Title: acetyl-CoA C-acyltransferase (F2CXK6) in Hordeum vulgare

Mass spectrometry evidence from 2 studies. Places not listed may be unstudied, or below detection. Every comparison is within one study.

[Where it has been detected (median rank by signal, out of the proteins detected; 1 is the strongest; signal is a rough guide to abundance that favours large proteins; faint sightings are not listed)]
* root: #230 of 1900 (1 study)
* shoot: #400 of 1800 (1 study)
* root tip: #1800 of 3900 (1 study)

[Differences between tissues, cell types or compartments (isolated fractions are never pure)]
* Hordeum vulgare | shoot vs root, untreated | 1.7× lower (n=3)